Metastasis-associated protein MTA1 (Mta1), Mus musculus [Q8K4B0] (entries 1 to 154 of 309)

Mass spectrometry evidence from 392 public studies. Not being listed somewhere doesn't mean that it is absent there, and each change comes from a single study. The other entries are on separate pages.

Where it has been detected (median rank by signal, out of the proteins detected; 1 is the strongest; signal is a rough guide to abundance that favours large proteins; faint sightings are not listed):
* MH22a cells: #420 of 6300 (1 study)
* KP-1 cells: #340 of 3600 (1 study)
* dentate gyrus granule cell layer: #370 of 3700 (1 study)
* posterior presomitic mesoderm: #550 of 7400 (1 study)
* embryo head: #560 of 7400 (1 study)
* anterior presomitic mesoderm: #590 of 7500 (1 study)
* B16-F10 cells: #590 of 7400 (1 study)
* spermatocytes: #580 of 7000 (1 study)
* somites: #620 of 7500 (1 study)
* cortical neurons (Mus musculus with West Nile virus): #530 of 4800 (1 study)
* KPK cells: #480 of 3700 (1 study)
* retinal progenitor cells: #560 of 4700 (1 study)
* head: #650 of 5800 (1 study)
* B16 cells: #680 of 5600 (1 study)
* neocortex: #710 of 5100 (1 study)
* Th2 cells: #960 of 7200 (2 studies, 800 to 1100)
* hippocampal CA pyramidal cell layer: #700 of 3800 (1 study)
* fetal liver HSPCs: #740 of 3800 (1 study)
* LLC cells: #950 of 5500 (1 study)
* lymph node T cells: #1100 of 7000 (1 study)
* T cells: #1000 of 6100 (3 studies, 950 to 2400)
* neural progenitor cells: #920 of 4600 (2 studies, 760 to 1100)
* muscle satellite cells: #720 of 2700 (1 study)
* blood progenitor cells: #1300 of 8300 (1 study)
* preCFU-E bone marrow progenitors: #930 of 4400 (1 study)
* fibroblasts: #1100 of 6400 (2 studies, 910 to 1300)
* gastruloids: #1000 of 5000 (1 study)
* preMegE bone marrow progenitors: #930 of 4200 (1 study)
* ML-1 cells: #1200 of 7000 (1 study)
* Y1 cells: #850 of 3400 (1 study)
* Hoxb8 progenitor cells: #1000 of 4800 (1 study)
* inhibitory forebrain neurons: #910 of 3800 (1 study)
* pancreas: #1400 of 7900 (1 study)
* hippocampal neurons: #1400 of 8000 (1 study)
* hematopoietic progenitor cells: #1300 of 6600 (1 study)
* spinal cord stem cell cultures: #1100 of 4900 (1 study)
* B cells: #1300 of 6000 (3 studies, 500 to 3000)
* cortical neurons: #1300 of 5800 (6 studies, 560 to 2300)
* forebrain: #1500 of 7600 (1 study)
* neuroblastoma tumor: #1600 of 8200 (2 studies, 1300 to 1900)
* bone marrow inflammatory monocytes: #1400 of 6700 (1 study)
* MutuDC cells: #1400 of 6400 (1 study)
* γδT17 cells: #1400 of 6100 (1 study)
* mIMCD-3 cells: #1300 of 5100 (2 studies, 1200 to 1400)
* primary neurons: #1800 of 9200 (1 study)
* NCU10K cells: #1100 of 3600 (1 study)
* spermatogonia: #1500 of 5900 (2 studies, 900 to 2000)
* forebrain excitatory neurons: #1300 of 4700 (1 study)
* spinal cord neural stem cells: #1400 of 5400 (1 study)
* muscle stem cells: #1500 of 5900 (2 studies, 1400 to 1600)
* induced regulatory T cells: #1200 of 3800 (1 study)
* cytotoxic T cells: #1600 of 6600 (5 studies, 1400 to 1700)
* CD8+ T cells: #1600 of 6500 (14 studies, middle half 1300 to 1800)
* LM3 cells: #1500 of 5800 (1 study)
* lung adenocarcinoma cells: #1600 of 5500 (1 study)
* embryonic stem cells: #1500 of 4900 (25 studies, middle half 1300 to 1800)
* tail tendon: #1000 of 2300 (1 study)
* neural stem cells: #1400 of 4000 (3 studies, 1100 to 1800)
* testis: #1900 of 7200 (5 studies, 1600 to 3000)
* CD4+ T cells: #1900 of 7100 (7 studies, 710 to 2800)
* primary myoblasts: #1600 of 5000 (2 studies, 740 to 2400)
* T-cell blasts: #1400 of 4100 (1 study)
* E0771 cells: #1800 of 6000 (1 study)
* mini-oocytes: #1800 of 6000 (1 study)
* cortical cultures (Mus musculus with Human alphaherpesvirus 1): #1500 of 4100 (1 study)
* ovary: #2000 of 6900 (2 studies, 1800 to 2100)
* cortical cultures: #1500 of 4200 (1 study)
* BMA3.1A7 cells: #1800 of 5500 (1 study)
* thymus: #2200 of 7900 (2 studies, 2000 to 2300)
* lung tumor: #1700 of 5000 (2 studies, 760 to 2700)
* Pfa1 embryonic fibroblasts: #1100 of 1900 (1 study)
* lineage-negative bone marrow cells: #1600 of 4000 (1 study)
* astrocytes: #2100 of 6800 (2 studies, 1700 to 2500)
* embryonic cerebral cortex: #2000 of 6200 (2 studies, 1900 to 2100)
* tendon: #1200 of 2300 (1 study)
* lung fibroblasts: #2200 of 7100 (1 study)
* embryonic fibroblasts: #2100 of 6400 (21 studies, middle half 1600 to 2300)
* tenocytes: #2000 of 6200 (1 study)
* Th17 cells: #1800 of 4600 (2 studies, 1400 to 2100)
* MEF cells: #1900 of 5100 (1 study)
* activated T cells: #1200 of 2300 (1 study)
* J774A.1 cells: #2000 of 5900 (1 study)
* GT1-7 cells: #1700 of 4200 (1 study)
* CGR8 cells: #2100 of 6000 (1 study)
* embryo: #2000 of 5400 (2 studies, 690 to 3200)
* round spermatids: #2100 of 6100 (2 studies, 1000 to 3200)
* naive CD4+ T cells: #1700 of 4200 (2 studies, 1100 to 2400)
* cortical astrocytes: #2200 of 6500 (1 study)
* naive CD8+ T cells: #1800 of 4700 (2 studies, 1700 to 2000)
* AML12 cells: #1600 of 3700 (1 study)
* bone marrow: #2400 of 7600 (2 studies, 1200 to 3600)
* bone marrow pro/pre-B cells: #1800 of 4200 (1 study)
* BV-2 cells: #2200 of 6200 (3 studies, 1800 to 3300)
* NSC-34 cells: #2200 of 6300 (1 study)
* marginal zone B cells: #1900 of 4900 (1 study)
* neural retina: #2200 of 6200 (2 studies, 2000 to 2400)
* splenic marginal zone B cells: #2000 of 4900 (1 study)
* pancreatic cancer organoids: #2000 of 5100 (1 study)
* activated CD4+ T cells: #1900 of 4600 (2 studies, 1800 to 2000)
* C2C12 cells: #2200 of 6100 (2 studies, 1800 to 2600)
* skin fibroblasts: #2100 of 5400 (1 study)
* pluripotent stem cells: #2400 of 7000 (1 study)
* activated splenocytes: #2000 of 5000 (1 study)
* IMG microglial cells: #2500 of 7700 (2 studies, 2500 to 2600)
* NIH-3T3 cells: #2000 of 4900 (7 studies, 1500 to 2400)
* bEnd.3 cells: #2100 of 5300 (2 studies, 1900 to 2300)
* retina: #2200 of 5800 (7 studies, 1100 to 3800)
* forepaw: #1700 of 3500 (1 study)
* oocytes: #2000 of 4700 (2 studies, 1500 to 2500)
* cortical GFP-negative cells: #1800 of 3900 (2 studies, 1600 to 2100)
* Neuro-2a cells: #2100 of 5200 (2 studies, 2100 to 2200)
* cardiac outflow tract: #2400 of 6200 (1 study)
* olfactory bulb: #2200 of 5200 (2 studies, 1900 to 2400)
* activated B cells: #2700 of 7800 (2 studies, 2100 to 3300)
* natural killer cells: #2100 of 4600 (2 studies, 1900 to 2300)
* cerebral cortex: #2500 of 6600 (7 studies, 760 to 4300)
* spleen: #2700 of 7500 (9 studies, middle half 2700 to 3600)
* C2C12 myotubes: #2300 of 5400 (2 studies, 2200 to 2400)
* RAW264.7 cells: #2300 of 5300 (3 studies, 2200 to 3300)
* hepatoma cells: #2900 of 8600 (1 study)
* cerebellum: #2400 of 6000 (7 studies, 1200 to 4200)
* liver endothelial cells: #2000 of 4100 (1 study)
* immortalized macrophages: #2200 of 4900 (1 study)
* dentate gyrus: #2200 of 4700 (1 study)
* lens: #1800 of 3100 (2 studies, 1600 to 2000)
* thoracic aorta: #2900 of 7900 (1 study)
* MIN6 cells: #3000 of 8300 (1 study)
* kidney glomerulus: #3100 of 8800 (1 study)
* podocytes: #2900 of 7400 (1 study)
* glomerular endothelial cells: #2100 of 4000 (1 study)
* pancreatic islets: #3100 of 8400 (3 studies, 2900 to 4100)
* mesangial cells: #2000 of 3500 (1 study)
* muscle: #2000 of 3500 (1 study)
* hippocampus: #2800 of 6500 (11 studies, middle half 2600 to 3700)
* colon epithelial cells: #2900 of 6800 (3 studies, 2100 to 3500)
* spleen B cells: #2700 of 5900 (2 studies, 2600 to 2700)
* Pfa1 cells: #2200 of 4100 (1 study)
* full-grown oocytes: #2300 of 4200 (1 study)
* alveolar type 2 cells: #2200 of 3700 (1 study)
* kidney medullary cells: #2300 of 4200 (1 study)
* pancreatic cancer cells: #3000 of 7100 (1 study)
* cancer-associated fibroblasts: #2700 of 5500 (1 study)
* thalamus: #3400 of 8800 (1 study)
* RAW264.7 cells (Mus musculus with Streptococcus suis): #1900 of 2800 (1 study)
* microglia: #2900 of 6300 (7 studies, 1600 to 6200)
* pre-B cells: #2000 of 3100 (1 study)
* back skin: #2200 of 3600 (1 study)
* pericytes: #2600 of 5000 (1 study)
* subcutaneous adipose tissue: #3400 of 8700 (1 study)
* hepatocytes: #3100 of 7100 (2 studies, 2600 to 3600)
* striatum: #3000 of 6500 (5 studies, 2100 to 4000)
* glomerulus: #3000 of 6300 (3 studies, 2700 to 3900)
* glomeruli: #3700 of 9700 (1 study)
* CLU177 cells: #2400 of 4100 (1 study)